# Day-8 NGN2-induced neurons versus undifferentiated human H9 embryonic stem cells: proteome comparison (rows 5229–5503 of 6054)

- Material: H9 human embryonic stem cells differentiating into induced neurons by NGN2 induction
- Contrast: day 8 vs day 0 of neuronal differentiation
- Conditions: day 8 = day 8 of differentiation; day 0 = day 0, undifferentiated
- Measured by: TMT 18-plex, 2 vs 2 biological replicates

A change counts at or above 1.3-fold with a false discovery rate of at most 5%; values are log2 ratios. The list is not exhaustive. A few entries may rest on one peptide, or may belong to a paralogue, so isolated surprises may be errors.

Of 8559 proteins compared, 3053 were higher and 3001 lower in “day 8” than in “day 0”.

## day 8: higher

| Gene | Description | Log2 fold change | Consistent replicates |
| --- | --- | --- | --- |
| UBN1 | Ubinuclein-1 | +0.5 | 2/2 |
| TSEN15 | tRNA-splicing endonuclease subunit Sen15 | +0.5 | 2/2 |
| FABP3 | Fatty acid-binding protein, heart | +0.5 | 2/2 |
| CS | Citrate synthase, mitochondrial | +0.5 | 2/2 |
| ZBTB37 | Zinc finger and BTB domain-containing protein 37 | +0.5 | 2/2 |
| ERLEC1 | Endoplasmic reticulum lectin 1 | +0.5 | 2/2 |
| HECTD3 | E3 ubiquitin-protein ligase HECTD3 | +0.5 | 2/2 |
| NDUFAF3 | NADH dehydrogenase [ubiquinone] 1 alpha subcomplex assembly factor 3 | +0.5 | 2/2 |
| MVK | Mevalonate kinase | +0.5 | 2/2 |
| SNX6 | Sorting nexin-6 | +0.5 | 2/2 |
| TOMM22 | Mitochondrial import receptor subunit TOM22 homolog | +0.5 | 2/2 |
| MIDEAS | Mitotic deacetylase-associated SANT domain protein | +0.5 | 2/2 |
| GPD2 | Glycerol-3-phosphate dehydrogenase, mitochondrial | +0.5 | 2/2 |
| TCF12 | Transcription factor 12 | +0.5 | 2/2 |
| ERBIN | Erbin | +0.5 | 2/2 |
| NIT1 | Deaminated glutathione amidase | +0.5 | 2/2 |
| DLST | Dihydrolipoyllysine-residue succinyltransferase component of 2-oxoglutarate dehydrogenase complex, mitochondrial | +0.5 | 2/2 |
| ZSCAN26 | Zinc finger and SCAN domain-containing protein 26 | +0.5 | 2/2 |
| ANKRD13C | Ankyrin repeat domain-containing protein 13C | +0.5 | 2/2 |
| SMAD2 | Mothers against decapentaplegic homolog 2 | +0.5 | 2/2 |
| NT5C2 | Cytosolic purine 5'-nucleotidase | +0.5 | 2/2 |
| RBFOX2 | RNA binding protein fox-1 homolog 2 | +0.5 | 2/2 |
| IGF2BP3 | Insulin-like growth factor 2 mRNA-binding protein 3 | +0.5 | 2/2 |
| GLUD2 | Glutamate dehydrogenase 2, mitochondrial | +0.5 | 2/2 |
| MYDGF | Myeloid-derived growth factor | +0.5 | 2/2 |
| CHCHD2 | Coiled-coil-helix-coiled-coil-helix domain-containing protein 2 | +0.5 | 2/2 |
| ACSF3 | Malonate--CoA ligase ACSF3, mitochondrial | +0.5 | 2/2 |
| HSPA1L | Heat shock 70 kDa protein 1-like | +0.5 | 2/2 |
| PIGT | GPI-anchor transamidase component PIGT | +0.5 | 2/2 |
| CTNND1 | Catenin delta-1 | +0.5 | 2/2 |
| ING4 | Inhibitor of growth protein 4 | +0.5 | 2/2 |
| PTER | N-acetyltaurine hydrolase | +0.5 | 2/2 |
| PLA2G15 | Lysosomal phospholipase A and acyltransferase | +0.5 | 2/2 |
| PIGS | GPI-anchor transamidase component PIGS | +0.5 | 2/2 |
| SEC61G | Protein transport protein Sec61 subunit gamma | +0.5 | 2/2 |
| AP4B1 | AP-4 complex subunit beta-1 | +0.5 | 2/2 |
| ADD1 | Alpha-adducin | +0.5 | 2/2 |
| PRMT9 | Protein arginine N-methyltransferase 9 | +0.5 | 2/2 |
| ARFGEF2 | Brefeldin A-inhibited guanine nucleotide-exchange protein 2 | +0.5 | 2/2 |
| NDUFA3 | NADH dehydrogenase [ubiquinone] 1 alpha subcomplex subunit 3 | +0.5 | 2/2 |
| PLEKHM2 | Pleckstrin homology domain-containing family M member 2 | +0.5 | 2/2 |
| GPAM | Glycerol-3-phosphate acyltransferase 1, mitochondrial | +0.5 | 2/2 |
| ZNF654 | Zinc finger protein 654 | +0.5 | 2/2 |
| PPP4R1 | Serine/threonine-protein phosphatase 4 regulatory subunit 1 | +0.5 | 2/2 |
| GRAMD4 | GRAM domain-containing protein 4 | +0.5 | 2/2 |
| CEP44 | Centrosomal protein of 44 kDa | +0.5 | 2/2 |
| SMCR8 | Guanine nucleotide exchange protein SMCR8 | +0.5 | 2/2 |
| HMG20A | High mobility group protein 20A | +0.5 | 2/2 |
| PTPRS | Receptor-type tyrosine-protein phosphatase S | +0.5 | 2/2 |
| BCR | Breakpoint cluster region protein | +0.5 | 2/2 |
| CDK6 | Cyclin-dependent kinase 6 | +0.5 | 2/2 |
| NDUFB5 | NADH dehydrogenase [ubiquinone] 1 beta subcomplex subunit 5, mitochondrial | +0.5 | 2/2 |
| DOCK1 | Isoform of Q14185, Dedicator of cytokinesis protein 1 | +0.5 | 2/2 |
| ACTR2 | Actin-related protein 2 | +0.5 | 2/2 |
| YKT6 | Synaptobrevin homolog YKT6 | +0.5 | 2/2 |
| HNRNPH2 | Heterogeneous nuclear ribonucleoprotein H2 | +0.5 | 2/2 |
| RETREG2 | Reticulophagy regulator 2 | +0.5 | 2/2 |
| BCKDHA | 2-oxoisovalerate dehydrogenase subunit alpha, mitochondrial | +0.5 | 2/2 |
| XPNPEP1 | Xaa-Pro aminopeptidase 1 | +0.5 | 2/2 |
| NT5C | 5'(3')-deoxyribonucleotidase, cytosolic type | +0.5 | 2/2 |
| SEC24C | Protein transport protein Sec24C | +0.5 | 2/2 |
| MEX3A | RNA-binding protein MEX3A | +0.5 | 2/2 |
| HPS5 | BLOC-2 complex member HPS5 | +0.5 | 2/2 |
| ATP6V1D | V-type proton ATPase subunit D | +0.5 | 2/2 |
| NUAK1 | NUAK family SNF1-like kinase 1 | +0.5 | 2/2 |
| PPM1F | Protein phosphatase 1F | +0.5 | 2/2 |
| FBXL3 | F-box/LRR-repeat protein 3 | +0.5 | 2/2 |
| BAD | Bcl2-associated agonist of cell death | +0.5 | 2/2 |
| RAB5C | Ras-related protein Rab-5C | +0.5 | 2/2 |
| ZBTB21 | Zinc finger and BTB domain-containing protein 21 | +0.5 | 2/2 |
| CASP9 | Caspase-9 | +0.5 | 2/2 |
| FBXO22 | F-box only protein 22 | +0.5 | 2/2 |
| ZFP64 | Zinc finger protein 64 | +0.5 | 2/2 |
| ARHGAP44 | Rho GTPase-activating protein 44 | +0.5 | 2/2 |
| RAP1B | Isoform of P61224, Ras-related protein Rap-1b | +0.5 | 2/2 |
| VAPA | Vesicle-associated membrane protein-associated protein A | +0.5 | 2/2 |
| SLC35A4 | SLC35A4 upstream open reading frame protein | +0.5 | 2/2 |
| C9orf72 | Guanine nucleotide exchange factor C9orf72 | +0.5 | 2/2 |
| ZZEF1 | Zinc finger ZZ-type and EF-hand domain-containing protein 1 | +0.5 | 2/2 |
| PLPBP | Pyridoxal phosphate homeostasis protein | +0.5 | 2/2 |
| RAC1 | Ras-related C3 botulinum toxin substrate 1 | +0.5 | 2/2 |
| ZNF791 | Zinc finger protein 791 | +0.5 | 2/2 |
| UBE2R2 | Ubiquitin-conjugating enzyme E2 R2 | +0.5 | 2/2 |
| ITSN2 | Intersectin-2 | +0.5 | 2/2 |
| NFKBIL1 | NF-kappa-B inhibitor-like protein 1 | +0.5 | 2/2 |
| COG4 | Conserved oligomeric Golgi complex subunit 4 | +0.5 | 2/2 |
| NDUFA2 | NADH dehydrogenase [ubiquinone] 1 alpha subcomplex subunit 2 | +0.5 | 2/2 |
| AHNAK2 | Protein AHNAK2 | +0.5 | 2/2 |
| NTAQ1 | Protein N-terminal glutamine amidohydrolase | +0.5 | 2/2 |
| PDIA6 | Protein disulfide-isomerase A6 | +0.5 | 2/2 |
| TBC1D12 | TBC1 domain family member 12 | +0.5 | 2/2 |
| PLXNB2 | Plexin-B2 | +0.5 | 2/2 |
| NAAA | N-acylethanolamine-hydrolyzing acid amidase | +0.5 | 2/2 |
| MARF1 | Meiosis regulator and mRNA stability factor 1 | +0.5 | 2/2 |
| ABITRAM | Protein Abitram | +0.5 | 2/2 |
| LAP3 | Cytosol aminopeptidase | +0.5 | 2/2 |
| ATPAF1 | ATP synthase mitochondrial F1 complex assembly factor 1 | +0.5 | 2/2 |
| PHYHD1 | Phytanoyl-CoA dioxygenase domain-containing protein 1 | +0.5 | 2/2 |
| UBASH3B | Ubiquitin-associated and SH3 domain-containing protein B | +0.5 | 2/2 |
| HNRNPR | Heterogeneous nuclear ribonucleoprotein R | +0.5 | 2/2 |
| AKAP10 | A-kinase anchor protein 10, mitochondrial | +0.5 | 2/2 |
| DVL1 | Segment polarity protein dishevelled homolog DVL-1 | +0.5 | 2/2 |
| FAM131B | Protein FAM131B | +0.5 | 2/2 |
| FUNDC1 | FUN14 domain-containing protein 1 | +0.5 | 2/2 |
| SIRT6 | NAD-dependent protein deacylase sirtuin-6 | +0.5 | 2/2 |
| USF1 | Upstream stimulatory factor 1 | +0.5 | 2/2 |
| VPS35 | Vacuolar protein sorting-associated protein 35 | +0.5 | 2/2 |
| UBE2F | NEDD8-conjugating enzyme UBE2F | +0.5 | 2/2 |
| TUBG1 | Tubulin gamma-1 chain | +0.5 | 2/2 |
| CPSF7 | Cleavage and polyadenylation specificity factor subunit 7 | +0.5 | 2/2 |
| ANTXR1 | Anthrax toxin receptor 1 | +0.5 | 2/2 |
| GAS6 | Growth arrest-specific protein 6 | +0.5 | 2/2 |
| NDUFS6 | NADH dehydrogenase [ubiquinone] iron-sulfur protein 6, mitochondrial | +0.5 | 2/2 |
| MLXIP | MLX-interacting protein | +0.5 | 2/2 |
| ARL8B | ADP-ribosylation factor-like protein 8B | +0.5 | 2/2 |
| TRIM23 | E3 ubiquitin-protein ligase TRIM23 | +0.5 | 2/2 |
| LRCH3 | DISP complex protein LRCH3 | +0.5 | 2/2 |
| RAD17 | Cell cycle checkpoint protein RAD17 | +0.5 | 2/2 |
| NF2 | Merlin | +0.5 | 2/2 |
| GMEB2 | Glucocorticoid modulatory element-binding protein 2 | +0.5 | 2/2 |
| SGTB | Small glutamine-rich tetratricopeptide repeat-containing protein beta | +0.5 | 2/2 |
| TUBGCP4 | Gamma-tubulin complex component 4 | +0.5 | 2/2 |
| NBAS | NBAS subunit of NRZ tethering complex | +0.5 | 2/2 |
| DGKE | Diacylglycerol kinase epsilon | +0.5 | 2/2 |
| TDRKH | Tudor and KH domain-containing protein | +0.5 | 2/2 |
| PTPN3 | Tyrosine-protein phosphatase non-receptor type 3 | +0.5 | 2/2 |
| IFTAP | Intraflagellar transport-associated protein | +0.5 | 2/2 |
| POLR2M | DNA-directed RNA polymerase II subunit GRINL1A | +0.5 | 2/2 |
| H2AC18 | Histone H2A type 2-A | +0.5 | 2/2 |
| CAPZB | F-actin-capping protein subunit beta | +0.5 | 2/2 |
| ME1 | NADP-dependent malic enzyme | +0.5 | 2/2 |
| SUPT7L | STAGA complex 65 subunit gamma | +0.5 | 2/2 |
| NFYB | Nuclear transcription factor Y subunit beta | +0.5 | 2/2 |
| RBM18 | Probable RNA-binding protein 18 | +0.5 | 2/2 |
| ABHD17A | Alpha/beta hydrolase domain-containing protein 17A | +0.5 | 2/2 |
| PAAF1 | Proteasomal ATPase-associated factor 1 | +0.5 | 2/2 |
| RNASEH2A | Ribonuclease H2 subunit A | +0.5 | 2/2 |

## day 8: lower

| Gene | Protein | Log2 fold change | Consistent replicates |
| --- | --- | --- | --- |
| G3BP2 | Ras GTPase-activating protein-binding protein 2 | -0.5 | 2/2 |
| NKTR | NK-tumor recognition protein | -0.5 | 2/2 |
| TRIM27 | Zinc finger protein RFP | -0.5 | 2/2 |
| ZMYM4 | Zinc finger MYM-type protein 4 | -0.5 | 2/2 |
| IRF2 | Interferon regulatory factor 2 | -0.5 | 2/2 |
| MFSD10 | Major facilitator superfamily domain-containing protein 10 | -0.5 | 2/2 |
| MGAT4B | Alpha-1,3-mannosyl-glycoprotein 4-beta-N-acetylglucosaminyltransferase B | -0.5 | 2/2 |
| PLXNB1 | Plexin-B1 | -0.5 | 2/2 |
| MMS22L | Protein MMS22-like | -0.5 | 2/2 |
| CLK2 | Dual specificity protein kinase CLK2 | -0.5 | 2/2 |
| MTERF1 | Transcription termination factor 1, mitochondrial | -0.5 | 2/2 |
| CETN3 | Centrin-3 | -0.5 | 2/2 |
| DHX57 | Putative ATP-dependent RNA helicase DHX57 | -0.5 | 2/2 |
| NEURL4 | Neuralized-like protein 4 | -0.5 | 2/2 |
| QTRT2 | Queuine tRNA-ribosyltransferase accessory subunit 2 | -0.5 | 2/2 |
| C2CD3 | C2 domain-containing protein 3 | -0.5 | 2/2 |
| PGRMC2 | Membrane-associated progesterone receptor component 2 | -0.5 | 2/2 |
| ACSM3 | Acyl-coenzyme A synthetase ACSM3, mitochondrial | -0.5 | 2/2 |
| TOM1L1 | TOM1-like protein 1 | -0.5 | 2/2 |
| CISD1 | CDGSH iron-sulfur domain-containing protein 1 | -0.5 | 2/2 |
| NOTCH2 | Neurogenic locus notch homolog protein 2 | -0.5 | 2/2 |
| CDIPT | CDP-diacylglycerol--inositol 3-phosphatidyltransferase | -0.5 | 2/2 |
| ADAR | Double-stranded RNA-specific adenosine deaminase | -0.5 | 2/2 |
| RPS16 | Small ribosomal subunit protein uS9 | -0.5 | 2/2 |
| ZBTB9 | Zinc finger and BTB domain-containing protein 9 | -0.5 | 2/2 |
| VRK3 | Serine/threonine-protein kinase VRK3 | -0.5 | 2/2 |
| UMPS | Uridine 5'-monophosphate synthase | -0.5 | 2/2 |
| PCGF2 | Polycomb group RING finger protein 2 | -0.5 | 2/2 |
| ETAA1 | Ewing's tumor-associated antigen 1 | -0.5 | 2/2 |
| PRPF8 | Pre-mRNA-processing-splicing factor 8 | -0.5 | 2/2 |
| SRP14 | Signal recognition particle 14 kDa protein | -0.5 | 2/2 |
| RPP30 | Ribonuclease P protein subunit p30 | -0.5 | 2/2 |
| CDC26 | Anaphase-promoting complex subunit CDC26 | -0.5 | 2/2 |
| PRKCD | Protein kinase C delta type | -0.5 | 2/2 |
| BCAP31 | B-cell receptor-associated protein 31 | -0.5 | 2/2 |
| PET117 | Protein PET117 homolog, mitochondrial | -0.5 | 2/2 |
| ANKRD28 | Serine/threonine-protein phosphatase 6 regulatory ankyrin repeat subunit A | -0.5 | 2/2 |
| WDR35 | WD repeat-containing protein 35 | -0.5 | 2/2 |
| MCAT | Malonyl-CoA-acyl carrier protein transacylase, mitochondrial | -0.5 | 2/2 |
| DIS3L | DIS3-like exonuclease 1 | -0.5 | 2/2 |
| RANBP10 | Ran-binding protein 10 | -0.5 | 2/2 |
| IQCJ-SCHIP1 | IQCJ-SCHIP1 readthrough transcript protein | -0.5 | 2/2 |
| FAM193A | Isoform of P78312, Protein FAM193A | -0.5 | 2/2 |
| MRFAP1 | MORF4 family-associated protein 1 | -0.5 | 2/2 |
| GTF2I | General transcription factor II-I | -0.5 | 2/2 |
| UHRF2 | E3 ubiquitin-protein ligase UHRF2 | -0.5 | 2/2 |
| COX18 | Cytochrome c oxidase assembly protein COX18, mitochondrial | -0.5 | 2/2 |
| MAT2A | S-adenosylmethionine synthase isoform type-2 | -0.5 | 2/2 |
| RSU1 | Ras suppressor protein 1 | -0.5 | 2/2 |
| NUP54 | Nucleoporin p54 | -0.5 | 2/2 |
| KIF4A | Chromosome-associated kinesin KIF4A | -0.5 | 2/2 |
| ANKS1A | Ankyrin repeat and SAM domain-containing protein 1A | -0.5 | 2/2 |
| PREX2 | Phosphatidylinositol 3,4,5-trisphosphate-dependent Rac exchanger 2 protein | -0.5 | 2/2 |
| CLIC4 | Chloride intracellular channel protein 4 | -0.5 | 2/2 |
| EPHA10 | Ephrin type-A receptor 10 | -0.5 | 2/2 |
| CSNK1E | Casein kinase I isoform epsilon | -0.5 | 2/2 |
| ATP11C | Phospholipid-transporting ATPase IG | -0.5 | 2/2 |
| WDFY2 | WD repeat and FYVE domain-containing protein 2 | -0.5 | 2/2 |
| STXBP6 | Syntaxin-binding protein 6 | -0.5 | 2/2 |
| ZNF408 | Zinc finger protein 408 | -0.5 | 2/2 |
| LMBR1 | Limb region 1 protein homolog | -0.5 | 2/2 |
| STXBP4 | Syntaxin-binding protein 4 | -0.5 | 2/2 |
| TIAM1 | Rho guanine nucleotide exchange factor TIAM1 | -0.5 | 2/2 |
| LUC7L3 | Luc7-like protein 3 | -0.5 | 2/2 |
| CHD6 | Chromodomain-helicase-DNA-binding protein 6 | -0.5 | 2/2 |
| C2CD5 | C2 domain-containing protein 5 | -0.5 | 2/2 |
| HMCES | Abasic site processing protein HMCES | -0.5 | 2/2 |
| CSRP2 | Cysteine and glycine-rich protein 2 | -0.5 | 2/2 |
| NOL9 | Polynucleotide 5'-hydroxyl-kinase NOL9 | -0.5 | 2/2 |
| KLHL21 | Kelch-like protein 21 | -0.5 | 2/2 |
| MLH3 | DNA mismatch repair protein Mlh3 | -0.5 | 2/2 |
| PEAK1 | Inactive tyrosine-protein kinase PEAK1 | -0.5 | 2/2 |
| SAMD4A | Protein Smaug homolog 1 | -0.5 | 2/2 |
| MRPS17 | Small ribosomal subunit protein uS17m | -0.5 | 2/2 |
| BTRC | F-box/WD repeat-containing protein 1A | -0.5 | 2/2 |
| PNMA8A | Paraneoplastic antigen-like protein 8A | -0.5 | 2/2 |
| RTF1 | RNA polymerase-associated protein RTF1 homolog | -0.5 | 2/2 |
| CEP83 | Centrosomal protein of 83 kDa | -0.5 | 2/2 |
| NHS | Actin remodeling regulator NHS | -0.5 | 2/2 |
| SPATC1L | Speriolin-like protein | -0.5 | 2/2 |
| MRPL15 | Large ribosomal subunit protein uL15m | -0.5 | 2/2 |
| NXF1 | Nuclear RNA export factor 1 | -0.5 | 2/2 |
| GOT2 | Aspartate aminotransferase, mitochondrial | -0.5 | 2/2 |
| GAN | Gigaxonin | -0.5 | 2/2 |
| FXR1 | RNA-binding protein FXR1 | -0.5 | 2/2 |
| ERP29 | Endoplasmic reticulum resident protein 29 | -0.5 | 2/2 |
| CREG1 | Protein CREG1 | -0.5 | 2/2 |
| PNMA8B | Paraneoplastic antigen-like protein 8B | -0.5 | 2/2 |
| GCHFR | GTP cyclohydrolase 1 feedback regulatory protein | -0.5 | 2/2 |
| LRP1 | Prolow-density lipoprotein receptor-related protein 1 | -0.5 | 2/2 |
| GSR | Glutathione reductase, mitochondrial | -0.5 | 2/2 |
| ILRUN | Protein ILRUN | -0.5 | 2/2 |
| CDC27 | Cell division cycle protein 27 homolog | -0.5 | 2/2 |
| AGPAT5 | 1-acyl-sn-glycerol-3-phosphate acyltransferase epsilon | -0.5 | 2/2 |
| AAMP | Angio-associated migratory cell protein | -0.5 | 2/2 |
| TAF3 | Transcription initiation factor TFIID subunit 3 | -0.5 | 2/2 |
| SP4 | Transcription factor Sp4 | -0.5 | 2/2 |
| RNF114 | E3 ubiquitin-protein ligase RNF114 | -0.5 | 2/2 |
| URM1 | Ubiquitin-related modifier 1 | -0.5 | 2/2 |
| ARL14EP | ARL14 effector protein | -0.5 | 2/2 |
| TGFBR3 | Transforming growth factor beta receptor type 3 | -0.5 | 2/2 |
| TMEM109 | Voltage-gated monoatomic cation channel TMEM109 | -0.5 | 2/2 |
| CLPX | ATP-dependent clpX-like chaperone, mitochondrial | -0.5 | 2/2 |
| MICU2 | Calcium uptake protein 2, mitochondrial | -0.5 | 2/2 |
| NR1H2 | Oxysterols receptor LXR-beta | -0.5 | 2/2 |
| LINGO1 | Leucine-rich repeat and immunoglobulin-like domain-containing nogo receptor-interacting protein 1 | -0.5 | 2/2 |
| SAP30BP | SAP30-binding protein | -0.5 | 2/2 |
| TXLNA | Alpha-taxilin | -0.5 | 2/2 |
| MRPL54 | Large ribosomal subunit protein mL54 | -0.5 | 2/2 |
| NSMAF | Protein FAN | -0.5 | 2/2 |
| IL17RA | Interleukin-17 receptor A | -0.5 | 2/2 |
| ENTPD7 | Ectonucleoside triphosphate diphosphohydrolase 7 | -0.5 | 2/2 |
| RBM7 | RNA-binding protein 7 | -0.5 | 2/2 |
| ART5 | Ecto-ADP-ribosyltransferase 5 | -0.5 | 2/2 |
| RAPGEF6 | Rap guanine nucleotide exchange factor 6 | -0.5 | 2/2 |
| WNK3 | Serine/threonine-protein kinase WNK3 | -0.5 | 2/2 |
| CDK11A | Cyclin-dependent kinase 11A | -0.5 | 2/2 |
| HMGCR | 3-hydroxy-3-methylglutaryl-coenzyme A reductase | -0.5 | 2/2 |
| UBE4B | Ubiquitin conjugation factor E4 B | -0.5 | 2/2 |
| AVEN | Cell death regulator Aven | -0.5 | 2/2 |
| MFAP1 | Microfibrillar-associated protein 1 | -0.5 | 2/2 |
| FAM210A | Protein FAM210A | -0.5 | 2/2 |
| GFM1 | Elongation factor G, mitochondrial | -0.5 | 2/2 |
| ITPR2 | Inositol 1,4,5-trisphosphate-gated calcium channel ITPR2 | -0.5 | 2/2 |
| TUBA1C | Tubulin alpha-1C chain | -0.5 | 2/2 |
| MRPL47 | Large ribosomal subunit protein uL29m | -0.5 | 2/2 |
| DHX34 | Probable ATP-dependent RNA helicase DHX34 | -0.5 | 2/2 |
| PRPF31 | U4/U6 small nuclear ribonucleoprotein Prp31 | -0.5 | 2/2 |
| SPG7 | Mitochondrial inner membrane m-AAA protease component paraplegin | -0.5 | 2/2 |
| AGFG1 | Arf-GAP domain and FG repeat-containing protein 1 | -0.5 | 2/2 |
| RBBP7 | Histone-binding protein RBBP7 | -0.5 | 2/2 |
| DNPEP | Aspartyl aminopeptidase | -0.5 | 2/2 |
| TENM3 | Teneurin-3 | -0.5 | 2/2 |
| UBE2D3 | Ubiquitin-conjugating enzyme E2 D3 | -0.5 | 2/2 |
| XPO4 | Exportin-4 | -0.5 | 2/2 |
| BUB3 | Mitotic checkpoint protein BUB3 | -0.5 | 2/2 |
| HEATR5A | HEAT repeat-containing protein 5A | -0.5 | 2/2 |
| PHF8 | Histone lysine demethylase PHF8 | -0.5 | 2/2 |